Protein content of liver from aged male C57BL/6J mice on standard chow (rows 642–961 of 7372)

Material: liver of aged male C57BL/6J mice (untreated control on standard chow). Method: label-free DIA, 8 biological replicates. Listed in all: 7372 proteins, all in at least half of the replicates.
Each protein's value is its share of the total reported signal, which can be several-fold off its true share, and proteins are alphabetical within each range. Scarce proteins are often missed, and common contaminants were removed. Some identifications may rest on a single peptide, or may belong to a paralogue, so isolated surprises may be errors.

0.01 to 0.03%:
Aadat (Kynurenine/alpha-aminoadipate aminotransferase, mitochondrial) [Q9WVM8]; Aars1 (Alanine--tRNA ligase, cytoplasmic) [Q8BGQ7]; Abcb11 (Bile salt export pump) [Q9QY30]; Acad8 (Isobutyryl-CoA dehydrogenase, mitochondrial) [Q9D7B6]; Acadsb (Short/branched chain specific acyl-CoA dehydrogenase, mitochondrial) [Q9DBL1]; Acbd5 (Acyl-CoA-binding domain-containing protein 5) [Q5XG73]; Acot12 (Acetyl-coenzyme A thioesterase) [Q9DBK0]; Acp1 (Low molecular weight phosphotyrosine protein phosphatase) [Q9D358]; Acsm2/Acsm1 (Acyl-coenzyme A synthetase ACSM2, mitochondrial) [Q8K0L3]; Acsm5 (Acyl-coenzyme A synthetase ACSM5, mitochondrial) [Q8BGA8]; Acss2 (Acetyl-coenzyme A synthetase, cytoplasmic) [Q9QXG4]; Acta1 (Actin, alpha skeletal muscle) [P68134]; Actn3/Actn4/Actn1/… (Alpha-actinin-3) [O88990]; Acy3 (N-acyl-aromatic-L-amino acid amidohydrolase (carboxylate-forming)) [Q91XE4]; Adi1 (Acireductone dioxygenase) [Q99JT9]; Agmat (Guanidino acid hydrolase, mitochondrial) [A2AS89]; Ahsg (Alpha-2-HS-glycoprotein) [P29699]; Aldh3a1/Aldh3a2 (Aldehyde dehydrogenase, dimeric NADP-preferring) [P47739]; Aldh5a1 (Succinate-semialdehyde dehydrogenase, mitochondrial) [Q8BWF0]; Anp32a (Acidic leucine-rich nuclear phosphoprotein 32 family member A) [O35381]; Anxa4 (Annexin A4) [P97429]; Ap2a2 (AP-2 complex subunit alpha-2) [P17427]; Apoa2 (Apolipoprotein A-II) [P09813].
Arf4/Arf5/Arf2 (ADP-ribosylation factor 4) [P61750]; Arf5 (ADP-ribosylation factor 5) [P84084]; Arpc3 (Actin-related protein 2/3 complex subunit 3) [Q9JM76]; Arpc5 (Actin-related protein 2/3 complex subunit 5) [Q9CPW4]; Atic (Bifunctional purine biosynthesis protein ATIC) [Q9CWJ9]; Atp2a2/Atp2a1 (Sarcoplasmic/endoplasmic reticulum calcium ATPase 2) [O55143]; Atp5f1e (ATP synthase F(1) complex subunit epsilon, mitochondrial) [P56382]; Atp5mj (ATP synthase F(0) complex subunit j, mitochondrial) [P56379]; Atp5pf (ATP synthase peripheral stalk subunit F6, mitochondrial) [P97450]; Auh (Methylglutaconyl-CoA hydratase, mitochondrial) [Q9JLZ3]; Bbox1 (Gamma-butyrobetaine dioxygenase) [Q924Y0]; Bcap31 (B-cell receptor-associated protein 31) [Q61335]; Bckdha (2-oxoisovalerate dehydrogenase subunit alpha, mitochondrial) [P50136]; Bckdhb (2-oxoisovalerate dehydrogenase subunit beta, mitochondrial) [Q6P3A8]; Bpnt1 (3'(2'),5'-bisphosphate nucleotidase 1) [Q9Z0S1]; Bsg (Basigin) [P18572]; Ca2 (Carbonic anhydrase 2) [P00920]; Ca5a (Carbonic anhydrase 5A, mitochondrial) [P23589]; Capza2 (F-actin-capping protein subunit alpha-2) [P47754]; Ccs (Copper chaperone for superoxide dismutase) [Q9WU84]; Cct2 (T-complex protein 1 subunit beta) [P80314]; Cct3 (T-complex protein 1 subunit gamma) [P80318]; Cct4 (T-complex protein 1 subunit delta) [P80315].
Cct5 (T-complex protein 1 subunit epsilon) [P80316]; Cct6a (T-complex protein 1 subunit zeta) [P80317]; Cct7 (T-complex protein 1 subunit eta) [P80313]; Cdc42 (Cell division control protein 42 homolog) [P60766]; Cep350 (Centrosome-associated protein 350) [E9Q309]; Cept1 (Choline/ethanolaminephosphotransferase 1) [Q8BGS7]; Chchd3 (MICOS complex subunit Mic19) [Q9CRB9]; Chil3 (Chitinase-like protein 3) [O35744]; Clta (Clathrin light chain A) [O08585]; Cltb (Clathrin light chain B) [Q6IRU5]; Clybl (Citramalyl-CoA lyase, mitochondrial) [Q8R4N0]; Cndp2 (Cytosolic non-specific dipeptidase) [Q9D1A2]; Cnpy2 (Protein canopy homolog 2) [Q9QXT0]; Copa (Coatomer subunit alpha) [Q8CIE6]; Copb1 (Coatomer subunit beta) [Q9JIF7]; Coq8a (Atypical kinase COQ8A, mitochondrial) [Q60936]; Cox6a1 (Cytochrome c oxidase subunit 6A1, mitochondrial) [P43024]; Cox7a2 (Cytochrome c oxidase subunit 7A2, mitochondrial) [P48771]; Cox7c (Cytochrome c oxidase subunit 7C, mitochondrial) [P17665]; Cpt1a (Carnitine O-palmitoyltransferase 1, liver isoform) [P97742]; Crot (Peroxisomal carnitine O-octanoyltransferase) [Q9DC50]; Ctsh (Pro-cathepsin H) [P49935]; Cttn (Src substrate cortactin) [Q60598].
Cyp2a4/Cyp2a5 (Cytochrome P450 2A4) [P15392]; Cyp2c38/Cyp2c29 (Cytochrome P450 2C38) [P56655]; Cyp2c39/Cyp2c29 (Cytochrome P450 2C39) [P56656]; Cyp2d11 (Cytochrome P450 2D11) [P24457]; Cyp2j5 (Cytochrome P450 2J5) [O54749]; Cyp3a13 (Cytochrome P450 3A13) [Q64464]; Cyp4a14 (Cytochrome P450 4A14) [O35728]; Cyp4f14 (Leukotriene-B4 omega-hydroxylase 3) [Q9EP75]; Cyp4v2 (Cytochrome P450 4V2) [Q9DBW0]; Dars1 (Aspartate--tRNA ligase, cytoplasmic) [Q922B2]; Ddah1 (N(G),N(G)-dimethylarginine dimethylaminohydrolase 1) [Q9CWS0]; Ddi2 (Protein DDI1 homolog 2) [A2ADY9]; Ddx17/Ddx5/Ddx3y/… (Probable ATP-dependent RNA helicase DDX17) [Q501J6]; Ddx3y/Ddx3x (ATP-dependent RNA helicase DDX3Y) [Q62095]; Dhcr24 (Delta(24)-sterol reductase) [Q8VCH6]; Dhfr (Dihydrofolate reductase) [P00375]; Dhrs7b (Dehydrogenase/reductase SDR family member 7B) [Q99J47]; Dnaaf1 (Dynein axonemal assembly factor 1) [Q9D2H9]; Dnaja2 (DnaJ homolog subfamily A member 2) [Q9QYJ0]; Dnaja3 (DnaJ homolog subfamily A member 3, mitochondrial) [Q99M87]; Dnpep (Aspartyl aminopeptidase) [Q9Z2W0]; Dpp4 (Dipeptidyl peptidase 4) [P28843]; Echdc1 (Ethylmalonyl-CoA decarboxylase) [Q9D9V3].
Eci2 (Enoyl-CoA delta isomerase 2) [Q9WUR2]; Eif2s1 (Eukaryotic translation initiation factor 2 subunit 1) [Q6ZWX6]; Eif4h (Eukaryotic translation initiation factor 4H) [Q9WUK2]; Elob (Elongin-B) [P62869]; Eppk1 (Epiplakin) [Q8R0W0]; Eprs1 (Bifunctional glutamate/proline--tRNA ligase) [Q8CGC7]; Erp44 (Endoplasmic reticulum resident protein 44) [Q9D1Q6]; Ethe1 (Persulfide dioxygenase ETHE1, mitochondrial) [Q9DCM0]; Ewsr1 (RNA-binding protein EWS) [Q61545]; Fabp2 (Fatty acid-binding protein, intestinal) [P55050]; Fabp4 (Fatty acid-binding protein, adipocyte) [P04117]; Fbll1 (RNA 2'-O-methyltransferase FBLL1) [Q80WS3]; Fech (Ferrochelatase, mitochondrial) [P22315]; Fgb (Fibrinogen beta chain) [Q8K0E8]; Fgg (Fibrinogen gamma chain) [Q8VCM7]; Fkbp1a (Peptidyl-prolyl cis-trans isomerase FKBP1A) [P26883]; Fth1 (Ferritin heavy chain) [P09528]; Fus (RNA-binding protein FUS) [P56959]; G3bp1 (Ras GTPase-activating protein-binding protein 1) [P97855]; Gaa (Lysosomal alpha-glucosidase) [P70699]; Galk1 (Galactokinase) [Q9R0N0]; Gamt (Guanidinoacetate N-methyltransferase) [O35969]; Gatad1 (GATA zinc finger domain-containing protein 1) [Q920S3].
Gc (Vitamin D-binding protein) [P21614]; Gchfr (GTP cyclohydrolase 1 feedback regulatory protein) [P99025]; Gckr (Glucokinase regulatory protein) [Q91X44]; Gclm (Glutamate--cysteine ligase regulatory subunit) [O09172]; Glrx5 (Glutaredoxin-related protein 5, mitochondrial) [Q80Y14]; Gls2 (Glutaminase liver isoform, mitochondrial) [Q571F8]; Glyctk (Glycerate kinase) [Q8QZY2]; Gsr (Glutathione reductase, mitochondrial) [P47791]; Gys2 (Glycogen [starch] synthase, liver) [Q8VCB3]; H2-D1 (H-2 class I histocompatibility antigen, D-B alpha chain) [P01899]; H6pd (GDH/6PGL endoplasmic bifunctional protein) [Q8CFX1]; Hdgf (Hepatoma-derived growth factor) [P51859]; Hdlbp (Vigilin) [Q8VDJ3]; Hibch (3-hydroxyisobutyryl-CoA hydrolase, mitochondrial) [Q8QZS1]; Hint2 (Adenosine 5'-monophosphoramidase HINT2) [Q9D0S9]; Hm13 (Signal peptide peptidase) [Q9D8V0]; Hmgb1 (High mobility group protein B1) [P63158]; Hnrnpab (Heterogeneous nuclear ribonucleoprotein A/B) [Q99020]; Hnrnpf (Heterogeneous nuclear ribonucleoprotein F) [Q9Z2X1]; Hnrnph1/Hnrnph2/Hnrnpf (Heterogeneous nuclear ribonucleoprotein H) [O35737]; Hnrnpm (Heterogeneous nuclear ribonucleoprotein M) [Q9D0E1]; Hsd17b11 (Estradiol 17-beta-dehydrogenase 11) [Q9EQ06]; Hsd17b2 (Estradiol 17-beta-dehydrogenase 2) [P51658].
Hsd3b6/Hsd3b2/Hsd3b3 (3 beta-hydroxysteroid dehydrogenase/Delta 5-->4-isomerase type 6) [O35469]; Hspa1b/Hspa8 (Heat shock 70 kDa protein 1B) [P17879]; Hspa4 (Heat shock 70 kDa protein 4) [Q61316]; Hykk (Hydroxylysine kinase) [Q5U5V2]; Idh3a (Isocitrate dehydrogenase [NAD] subunit alpha, mitochondrial) [Q9D6R2]; Idi1 (Isopentenyl-diphosphate Delta-isomerase 1) [P58044]; Ighg/Ighg2a (Ig gamma-2A chain C region, A allele) [P01863]; Ighm (Immunoglobulin heavy constant mu) [P01872]; Iigp1 (Interferon-inducible GTPase 1) [Q9QZ85]; Kpnb1 (Importin subunit beta-1) [P70168]; Kyat1 (Kynurenine--oxoglutarate transaminase 1) [Q8BTY1]; Lamp2 (Lysosome-associated membrane glycoprotein 2) [P17047]; Lgals1 (Galectin-1) [P16045]; Lipa (Lysosomal acid lipase/cholesteryl ester hydrolase) [Q9Z0M5]; Lman2 (Vesicular integral-membrane protein VIP36) [Q9DBH5]; Lmna (Prelamin-A/C) [P48678]; Lmnb1/Lmnb2/Lmna (Lamin-B1) [P14733]; Lonp1 (Lon protease homolog, mitochondrial) [Q8CGK3]; Lta4h (Leukotriene A-4 hydrolase) [P24527]; Macroh2a1 (Core histone macro-H2A.1) [Q9QZQ8]; Maoa (Amine oxidase [flavin-containing] A) [Q64133]; Mavs (Mitochondrial antiviral-signaling protein) [Q8VCF0]; Mccc2 (Methylcrotonoyl-CoA carboxylase beta chain, mitochondrial) [Q3ULD5].
Mlec (Malectin) [Q6ZQI3]; Mmut (Methylmalonyl-CoA mutase, mitochondrial) [P16332]; Mogs (Mannosyl-oligosaccharide glucosidase) [Q80UM7]; Mpc2 (Mitochondrial pyruvate carrier 2) [Q9D023]; Msn/Rdx (Moesin) [P26041]; mt-Nd3 (NADH-ubiquinone oxidoreductase chain 3) [P03899]; Mtatp8 (ATP synthase F(0) complex subunit 8) [P03930]; Mtdh (Protein LYRIC) [Q80WJ7]; Mtpn (Myotrophin) [P62774]; Mvp (Major vault protein) [Q9EQK5]; Myh10/Myh9 (Myosin-10) [Q61879]; Myh11/Myh10/Myh14/… (Myosin-11) [O08638]; Myh8/Myh4/Myh1 (Myosin-8) [P13542]; Nadk2 (NAD kinase 2, mitochondrial) [Q8C5H8]; Nampt (Nicotinamide phosphoribosyltransferase) [Q99KQ4]; Naprt (Nicotinate phosphoribosyltransferase) [Q8CC86]; Nars1 (Asparagine--tRNA ligase, cytoplasmic) [Q8BP47]; Nat8 (N-acetyltransferase 8) [Q9JIY7]; Naxe (NAD(P)H-hydrate epimerase) [Q8K4Z3]; Ncl (Nucleolin) [P09405]; Ndufa2 (NADH dehydrogenase [ubiquinone] 1 alpha subcomplex subunit 2) [Q9CQ75]; Ndufa3 (NADH dehydrogenase [ubiquinone] 1 alpha subcomplex subunit 3) [Q9CQ91]; Ndufa5 (NADH dehydrogenase [ubiquinone] 1 alpha subcomplex subunit 5) [Q9CPP6].
Ndufa8 (NADH dehydrogenase [ubiquinone] 1 alpha subcomplex subunit 8) [Q9DCJ5]; Ndufa9 (NADH dehydrogenase [ubiquinone] 1 alpha subcomplex subunit 9, mitochondrial) [Q9DC69]; Ndufb3 (NADH dehydrogenase [ubiquinone] 1 beta subcomplex subunit 3) [Q9CQZ6]; Ndufb4 (NADH dehydrogenase [ubiquinone] 1 beta subcomplex subunit 4) [Q9CQC7]; Ndufb6 (NADH dehydrogenase [ubiquinone] 1 beta subcomplex subunit 6) [Q3UIU2]; Ndufb8 (NADH dehydrogenase [ubiquinone] 1 beta subcomplex subunit 8, mitochondrial) [Q9D6J5]; Ndufb9 (NADH dehydrogenase [ubiquinone] 1 beta subcomplex subunit 9) [Q9CQJ8]; Ndufc2 (NADH dehydrogenase [ubiquinone] 1 subunit C2) [Q9CQ54]; Ndufs4 (NADH dehydrogenase [ubiquinone] iron-sulfur protein 4, mitochondrial) [Q9CXZ1]; Ndufs6 (NADH dehydrogenase [ubiquinone] iron-sulfur protein 6, mitochondrial) [P52503]; Ndufs7 (NADH dehydrogenase [ubiquinone] iron-sulfur protein 7, mitochondrial) [Q9DC70]; Ndufv1 (NADH dehydrogenase [ubiquinone] flavoprotein 1, mitochondrial) [Q91YT0]; Ndufv3 (NADH dehydrogenase [ubiquinone] flavoprotein 3, mitochondrial) [Q8BK30]; Nipsnap3b (Protein NipSnap homolog 3B) [Q9CQE1]; Nit1 (Deaminated glutathione amidase) [Q8VDK1]; Nono (Non-POU domain-containing octamer-binding protein) [Q99K48]; Npc2 (NPC intracellular cholesterol transporter 2) [Q9Z0J0]; Npm1 (Nucleophosmin) [Q61937]; Nsdhl (Sterol-4-alpha-carboxylate 3-dehydrogenase, decarboxylating) [Q9R1J0]; Ociad1 (OCIA domain-containing protein 1) [Q9CRD0]; Ogdh (2-oxoglutarate dehydrogenase complex component E1) [Q60597]; Oplah (5-oxoprolinase) [Q8K010]; Ostc (Oligosaccharyltransferase complex subunit OSTC) [Q78XF5].
P01864 (Ig gamma-2A chain C region secreted form); P01878 (Ig alpha chain C region); Pa2g4 (Proliferation-associated protein 2G4) [P50580]; Pabpc1 (Polyadenylate-binding protein 1) [P29341]; Paics (Bifunctional phosphoribosylaminoimidazole carboxylase/phosphoribosylaminoimidazole succinocarboxamide synthetase) [Q9DCL9]; Papss2 (Bifunctional 3'-phosphoadenosine 5'-phosphosulfate synthase 2) [O88428]; Pcbp2 (Poly(rC)-binding protein 2) [Q61990]; Pgd (6-phosphogluconate dehydrogenase, decarboxylating) [Q9DCD0]; Pgls (6-phosphogluconolactonase) [Q9CQ60]; Phyh (Phytanoyl-CoA dioxygenase, peroxisomal) [O35386]; Pkm (Pyruvate kinase PKM) [P52480]; Plin2 (Perilipin-2) [P43883]; Plpbp (Pyridoxal phosphate homeostasis protein) [Q9Z2Y8]; Pls1/Lcp1/Pls3 (Plastin-1) [Q3V0K9]; Pmm2 (Phosphomannomutase 2) [Q9Z2M7]; Pnpo (Pyridoxine-5'-phosphate oxidase) [Q91XF0]; Pon3 (Serum paraoxonase/lactonase 3) [Q62087]; Ppa2 (Inorganic pyrophosphatase 2, mitochondrial) [Q91VM9]; Ppif (Peptidyl-prolyl cis-trans isomerase F, mitochondrial) [Q99KR7]; Ppp2cb/Ppp2ca (Serine/threonine-protein phosphatase 2A catalytic subunit beta isoform) [P62715]; Ppp2r1a (Serine/threonine-protein phosphatase 2A 65 kDa regulatory subunit A alpha isoform) [Q76MZ3]; Ppt1 (Palmitoyl-protein thioesterase 1) [O88531]; Preb (Guanine nucleotide-exchange factor SEC12) [Q9WUQ2].
Prkcsh (Glucosidase 2 subunit beta) [O08795]; Prodh (Proline dehydrogenase 1, mitochondrial) [Q9WU79]; Prodh2 (Hydroxyproline dehydrogenase) [Q8VCZ9]; Psma2 (Proteasome subunit alpha type-2) [P49722]; Psma3 (Proteasome subunit alpha type-3) [O70435]; Psma4 (Proteasome subunit alpha type-4) [Q9R1P0]; Psma5 (Proteasome subunit alpha type-5) [Q9Z2U1]; Psmb2 (Proteasome subunit beta type-2) [Q9R1P3]; Psmb3 (Proteasome subunit beta type-3) [Q9R1P1]; Psmb4 (Proteasome subunit beta type-4) [P99026]; Psmb5 (Proteasome subunit beta type-5) [O55234]; Psmb7 (Proteasome subunit beta type-7) [P70195]; Psmc2 (26S proteasome regulatory subunit 7) [P46471]; Psmc4 (26S proteasome regulatory subunit 6B) [P54775]; Psmc5 (26S proteasome regulatory subunit 8) [P62196]; Psmd11 (26S proteasome non-ATPase regulatory subunit 11) [Q8BG32]; Psmd14 (26S proteasome non-ATPase regulatory subunit 14) [O35593]; Psme1 (Proteasome activator complex subunit 1) [P97371]; Psme2 (Proteasome activator complex subunit 2) [P97372]; Ptbp1 (Polypyrimidine tract-binding protein 1) [P17225]; Pter (N-acetyltaurine hydrolase) [Q60866]; Ptges3 (Prostaglandin E synthase 3) [Q9R0Q7]; Ptgr3 (Prostaglandin reductase-3) [Q8BGC4].
Ptma (Prothymosin alpha) [P26350]; Pxmp4 (Peroxisomal membrane protein 4) [Q9JJW0]; Rab11b/Rab11a (Ras-related protein Rab-11B) [P46638]; Rab14 (Ras-related protein Rab-14) [Q91V41]; Rab18 (Ras-related protein Rab-18) [P35293]; Rab5c (Ras-related protein Rab-5C) [P35278]; Rab6a (Ras-related protein Rab-6A) [P35279]; Rab7a (Ras-related protein Rab-7a) [P51150]; Rad23b (UV excision repair protein RAD23 homolog B) [P54728]; Rap1a/Rap1b (Ras-related protein Rap-1A) [P62835]; Rdx (Radixin) [P26043]; Rhoc/Rhoa (Rho-related GTP-binding protein RhoC) [Q62159]; Rmdn1 (Regulator of microtubule dynamics protein 1) [Q9DCV4]; Rmdn3 (Regulator of microtubule dynamics protein 3) [Q3UJU9]; Rnh1 (Ribonuclease inhibitor) [Q91VI7]; Rpl21 (Large ribosomal subunit protein eL21) [O09167]; Rpl29 (Large ribosomal subunit protein eL29) [P47915]; Rpl37a (Large ribosomal subunit protein eL43) [P61514]; Rpl38 (Large ribosomal subunit protein eL38) [Q9JJI8]; Rps29 (Small ribosomal subunit protein uS14) [P62274]; Scd1 (Acyl-CoA desaturase 1) [P13516]; Sdhc (Succinate dehydrogenase cytochrome b560 subunit, mitochondrial) [Q9CZB0]; Sec22b (Vesicle-trafficking protein SEC22b) [O08547].
Sec23a (Protein transport protein Sec23A) [Q01405]; Sec31a (Protein transport protein Sec31A) [Q3UPL0]; Sepsecs (O-phosphoseryl-tRNA(Sec) selenium transferase) [Q6P6M7]; Serbp1 (SERPINE1 mRNA-binding protein 1) [Q9CY58]; Serpinc1 (Antithrombin-III) [P32261]; Shpk (Sedoheptulokinase) [Q9D5J6]; Slc25a11 (Mitochondrial 2-oxoglutarate/malate carrier protein) [Q9CR62]; Slc25a22/Slc25a18 (Mitochondrial glutamate carrier 1) [Q9D6M3]; Slco1b2 (Solute carrier organic anion transporter family member 1B2) [Q9JJL3]; Srsf1 (Serine/arginine-rich splicing factor 1) [Q6PDM2]; Srsf3 (Serine/arginine-rich splicing factor 3) [P84104]; Stip1 (Stress-induced-phosphoprotein 1) [Q60864]; Sult2a2 (Sulfotransferase 2A2) [P50236]; Surf4 (Surfeit locus protein 4) [Q64310]; Tagln2 (Transgelin-2) [Q9WVA4]; Tcp1 (T-complex protein 1 subunit alpha) [P11983]; Timm13 (Mitochondrial import inner membrane translocase subunit Tim13) [P62075]; Tln1 (Talin-1) [P26039]; Tmed10 (Transmembrane emp24 domain-containing protein 10) [Q9D1D4]; Tmem254 (Transmembrane protein 254) [P0DN89]; Tpp1 (Tripeptidyl-peptidase 1) [O89023]; Ttc38 (Tetratricopeptide repeat protein 38) [A3KMP2]; Ttc39c (Tetratricopeptide repeat protein 39C) [Q8VE09].
Ttpa (Alpha-tocopherol transfer protein) [Q8BWP5]; Txndc5 (Thioredoxin domain-containing protein 5) [Q91W90]; Txnl1 (Thioredoxin-like protein 1) [Q8CDN6]; Ube2n (Ubiquitin-conjugating enzyme E2 N) [P61089]; Ube2v1/Ube2v2 (Ubiquitin-conjugating enzyme E2 variant 1) [Q9CZY3]; Ubqln1 (Ubiquilin-1) [Q8R317]; Ufm1 (Ubiquitin-fold modifier 1) [P61961]; Ugt1a6 (UDP-glucuronosyltransferase 1A6) [Q64435]; Ugt3a2 (UDP-glucuronosyltransferase 3A2) [Q8JZZ0]; Upb1 (Beta-ureidopropionase) [Q8VC97]; Uqcr10 (Cytochrome b-c1 complex subunit 9) [Q8R1I1]; Vapa (Vesicle-associated membrane protein-associated protein A) [Q9WV55]; Vat1 (Synaptic vesicle membrane protein VAT-1 homolog) [Q62465]; Vcl (Vinculin) [Q64727]; Vkorc1 (Vitamin K epoxide reductase complex subunit 1) [Q9CRC0]; Wdr1 (WD repeat-containing protein 1) [O88342]; Xdh (Xanthine dehydrogenase/oxidase) [Q00519]; Xylb (Xylulose kinase) [Q3TNA1]; Ybx1 (Y-box-binding protein 1) [P62960]; Ywhab (14-3-3 protein beta/alpha) [Q9CQV8]; Ywhah (14-3-3 protein eta) [P68510].